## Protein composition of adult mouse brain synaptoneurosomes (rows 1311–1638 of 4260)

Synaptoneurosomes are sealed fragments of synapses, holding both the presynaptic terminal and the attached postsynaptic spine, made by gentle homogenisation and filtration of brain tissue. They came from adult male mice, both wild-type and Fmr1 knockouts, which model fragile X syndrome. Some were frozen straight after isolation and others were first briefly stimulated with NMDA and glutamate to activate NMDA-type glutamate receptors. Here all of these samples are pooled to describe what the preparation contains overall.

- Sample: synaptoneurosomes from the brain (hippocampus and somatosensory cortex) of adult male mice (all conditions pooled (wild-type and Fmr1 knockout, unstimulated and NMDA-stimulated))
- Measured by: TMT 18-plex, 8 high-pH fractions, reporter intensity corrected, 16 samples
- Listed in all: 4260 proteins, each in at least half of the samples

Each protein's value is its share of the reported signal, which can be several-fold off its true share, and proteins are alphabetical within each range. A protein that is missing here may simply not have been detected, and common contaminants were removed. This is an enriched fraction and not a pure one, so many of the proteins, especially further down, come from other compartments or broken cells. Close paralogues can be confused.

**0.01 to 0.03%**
Abca5 [Q8K448]; Abcd3 [P55096]; Abce1 [P61222]; Abhd11 [Q8K4F5]; Acad8 [Q9D7B6]; Acad9 [Q8JZN5]; Acadsb [Q9DBL1]; Acin1 [Q9JIX8]; Acot11 [Q8VHQ9]; Acot13 [Q9CQR4]; Actr1b [Q8R5C5]; Acyp1 [P56376]; Adap1 [E9PY16]; Adcy2 [Q80TL1]; Adgrl3 [Q80TS3]; Adprh [P54923]; Ak4 [Q9WUR9]; Akt3 [Q9WUA6]; Aldh18a1 [Q9Z110]; Anxa11 [P97384]; Ap3m2 [Q8R2R9]; Apba1 [B2RUJ5]; Apmap [Q9D7N9]; Apoe [P08226]; Arrb1 [Q8BWG8]; Arvcf [P98203]; Asap2 [Q7SIG6].
Ass1 [P16460]; Atad1 [Q9D5T0]; Atcay [Q8BHE3]; Atp5me [Q06185]; Atp5mk [Q78IK2]; Atp6v1g1 [Q9CR51]; Atxn10 [P28658]; Banf1 [O54962]; Braf [P28028]; Brinp1 [Q920P3]; Brk1 [Q91VR8]; Ca1 [P13634]; Cacna2d2 [Q6PHS9]; Cacnb3 [P54285]; Cadps2 [Q8BYR5]; Camsap1 [A2AHC3]; Cbr3 [Q8K354]; Ccny [Q8BGU5]; Cdh13 [Q9WTR5]; Cdk17 [Q8K0D0]; Cend1 [Q9JKC6]; Cep170b [Q80U49]; Chl1 [P70232]; Chmp4b [Q9D8B3]; Chp1 [P61022]; Ciapin1 [Q8WTY4]; Clic4 [Q9QYB1].
Clpp [O88696]; Cmpk2 [Q3U5Q7]; Cops5 [O35864]; Cops7a [Q9CZ04]; Coro1b [Q9WUM3]; Cplx3 [Q8R1B5]; Cpne1 [Q8C166]; Crkl [P47941]; Cryab [P23927]; Cse1l [Q9ERK4]; Csnk1d [Q9DC28]; Cst3 [P21460]; Ctnna1 [P26231]; Cxadr [P97792]; Cyria [Q8BHZ0]; Dagla [Q6WQJ1]; Dars1 [Q922B2]; Dctn4 [Q8CBY8]; Ddx23 [D3Z0M9]; Dgke [Q9R1C6]; Dgkz [Q80UP3]; Dnajb1 [Q9QYJ3]; Dock3 [Q8CIQ7]; Eef1b [O70251]; Efnb2 [P52800]; Efr3a [Q8BG67]; Eif2s3x/Eif2s3y [Q9Z0N1].
Eif3a [P23116]; Eif4a1 [P60843]; Eif4h [Q9WUK2]; Elavl1 [P70372]; Elavl3 [Q60900]; Enpp6 [Q8BGN3]; Entpd2 [O55026]; Epn2 [J3QNT7]; Eprs1 [Q8CGC7]; Erh [P84089]; Erp44 [Q9D1Q6]; Exoc1 [Q8R3S6]; Exoc2 [Q9D4H1]; Exoc3 [Q6KAR6]; F3 [P20352]; Fahd1 [Q8R0F8]; Fam131b [Q3TY60]; Fam136a [Q9CR98]; Fam171a2 [A2A699]; Fam171b [Q14CH0]; Fbl [P35550]; Fbxo2 [Q80UW2]; Fhl2 [O70433]; Fkbp4 [P30416]; Fmnl1 [A2AB60]; Ftl1 [P29391]; Fundc2 [Q9D6K8].
Gak [Q99KY4]; Gart [Q64737]; Gfra2 [O08842]; Glrx3 [Q9CQM9]; Gltp [Q9JL62]; Gmps [Q3THK7]; Gps1 [Q99LD4]; Gpx1 [P11352]; Gria4 [Q9Z2W8]; Grm1 [P97772]; Grm5 [Q3UVX5]; Gsk3a [Q2NL51]; Gsta4 [P24472]; Gstk1 [Q9DCM2]; Hadh [Q61425]; Hars1 [Q61035]; Hddc2 [Q3SXD3]; Hint2 [Q9D0S9]; Hip1 [Q8VD75]; Hsbp1 [Q9CQZ1]; Htt [P42859]; Igsf21 [Q7TNR6]; Ilf2 [Q9CXY6]; Inpp1 [P49442]; Ipo5 [Q8BKC5]; Ipo7 [Q9EPL8]; Iqsec3 [Q3TES0].
Itgb1 [P09055]; Itpa [Q9D892]; Kcnd2 [Q9Z0V2]; Kcnip2 [Q9JJ69]; Kcnq2 [Q9Z351]; Kiaa1549 [Q68FD9]; Kidins220 [E9Q9B7]; L2hgdh [Q91YP0]; Lin7a [Q8JZS0]; Lnpk [Q7TQ95]; Lxn [P70202]; Lynx1 [P0DP60]; Lzts1 [P60853]; Map1lc3b [Q9CQV6]; Marcksl1 [P28667]; Mccc2 [Q3ULD5]; Mcu [Q3UMR5]; Mfn2 [Q80U63]; Micos13 [Q8R404]; Mprip [Q5SWZ5]; Mrrf [Q9D6S7]; Mtarc2 [Q922Q1]; Mtdh [Q80WJ7]; Mtfr1l [Q9CWE0]; Mtx3 [D3YTP3]; Myh14 [Q6URW6]; Myl1/Myl3 [P05977].
Nap1l4 [Q78ZA7]; Naxd [Q9CZ42]; Ndufa6 [Q9CQZ5]; Ndufb6 [Q3UIU2]; Ndufs4 [Q9CXZ1]; Nectin1 [Q9JKF6]; Nedd4l [Q8CFI0]; Neo1 [P97798]; Nono [Q99K48]; Nos1 [Q9Z0J4]; Nrgn [P60761]; Nt5c [Q9JM14]; Nudc [O35685]; Numb [Q9QZS3]; Nutf2 [P61971]; Ociad2 [Q9D8W7]; Oplah [Q8K010]; Osbpl1a [Q91XL9]; Pacsin2 [Q9WVE8]; Paics [Q9DCL9]; Paip1 [Q8VE62]; Pak2 [Q8CIN4]; Pcsk1n [Q9QXV0]; Pcsk2 [P21661]; Pdcd6 [P12815]; Pde1b [Q01065]; Pde4d [Q01063].
Pdpk1 [Q9Z2A0]; Pdxp [P60487]; Pea15 [Q62048]; Pex14 [Q9R0A0]; Pex5l [Q8C437]; Pfdn1 [Q9CWM4]; Pfdn2 [O70591]; Pgd [Q9DCD0]; Pgls [Q9CQ60]; Plekha5 [E9Q6H8]; Plekho2 [Q8K124]; Plpbp [Q9Z2Y8]; Plppr2 [A0A087WQF0]; Plxnb2 [B2RXS4]; Ppa2 [Q91VM9]; Ppfia2 [Q8BSS9]; Ppm1f [Q8CGA0]; Ppme1 [Q8BVQ5]; Ppp1r12a [Q9DBR7]; Ppp1r1b [Q60829]; Prkcd [P28867]; Prmt1 [Q9JIF0]; Prpsap2 [Q8R574]; Psma7 [Q9Z2U0]; Psmb2 [Q9R1P3]; Psmb4 [P99026]; Psmb6 [Q60692].
Psmb7 [P70195]; Psmc6 [P62334]; Psmd13 [Q9WVJ2]; Psmd3 [P14685]; Psmd8 [Q9CX56]; Ptpa [P58389]; Ptpn9 [O35239]; Ptprn2 [P80560]; Rab23 [P35288]; Rab2b [P59279]; Rab31 [Q921E2]; Rab3b [Q9CZT8]; Rab3gap2 [Q8BMG7]; Rab4a [P56371]; Rab5c [P35278]; Rab9b [Q8BHH2]; Rabl6 [Q5U3K5]; Rala [P63321]; Rap1a [P62835]; Rap2a [Q80ZJ1]; Rasgrf2 [P70392]; Rbbp9 [O88851]; Rdh14 [Q9ERI6]; Rfk [Q8CFV9]; Rgs6 [Q9Z2H2]; Rmdn3 [Q3UJU9]; Rnh1 [Q91VI7].
Rpl11 [Q9CXW4]; Rpl13 [P47963]; Rpl23a [P62751]; Rpl5 [P47962]; Rps11 [P62281]; Rps12 [P63323]; Rps18 [P62270]; Rps25 [P62852]; Rps9 [Q6ZWN5]; Scamp5 [Q9JKD3]; Sccpdh [Q8R127]; Scyl2 [Q8CFE4]; Sdk2 [Q6V4S5]; Sec22b [O08547]; Sec31a [Q3UPL0]; Sf3b2 [Q3UJB0]; Sfpq [Q8VIJ6]; Sh3bgrl [Q9JJU8]; Sh3bgrl2 [Q8BG73]; Sh3glb1 [Q9JK48]; Shisa7 [Q8C3Q5]; Sik3 [Q6P4S6]; Slc1a4 [O35874]; Slc25a25 [A2ASZ8]; Slc39a10 [Q6P5F6]; Slc44a1 [Q6X893]; Slk [O54988].
Smap1 [Q91VZ6]; Snta1 [Q61234]; Snx1 [Q9WV80]; Snx2 [Q9CWK8]; Sorbs1 [Q62417]; Sparcl1 [P70663]; Specc1 [Q5SXY1]; Srgap2 [Q91Z67]; Srm [Q64674]; Srsf7 [Q8BL97]; Ssb [P32067]; Stub1 [Q9WUD1]; Stum [Q0VBF8]; Stx6 [Q9JKK1]; Stxbp3 [Q60770]; Sult4a1 [P63046]; Syncrip [Q7TMK9]; Synpr [Q8BGN8]; Taok1 [Q5F2E8]; Tardbp [Q921F2]; Tbc1d10b [Q8BHL3]; Tbck [Q8BM85]; Tecr [Q9CY27]; Thop1 [Q8C1A5]; Thsd7a [Q69ZU6]; Timm8a1 [Q9WVA2]; Tmem30a [Q8VEK0].
Tmpo [Q61029]; Tnc [Q80YX1]; Tnks1bp1 [P58871]; Tnpo2 [Q99LG2]; Tom1 [O88746]; Tomm22 [Q9CPQ3]; Top1 [Q04750]; Top2b [Q64511]; Tpm1 [G5E8R0]; Tppp3 [Q9CRB6]; Trappc9 [Q3U0M1]; Trim3 [Q9R1R2]; Tsg101 [Q61187]; Tspan7 [Q62283]; Ttyh3 [Q6P5F7]; Ubtf [P25976]; Uchl3/Uchl4 [Q9JKB1]; Uggt1 [Q6P5E4]; Vcpip1 [Q8CDG3]; Vps13a [Q5H8C4]; Vps29 [Q9QZ88]; Vps50 [Q8CI71]; Vta1 [Q9CR26]; Wars1 [P32921]; Wasf3 [Q8VHI6]; Wasl [Q91YD9]; Wbp2 [P97765].
Wdfy1 [E9Q4P1]; Ykt6 [Q9CQW1]; Zdhhc5 [Q8VDZ4]; Zmpste24 [Q80W54].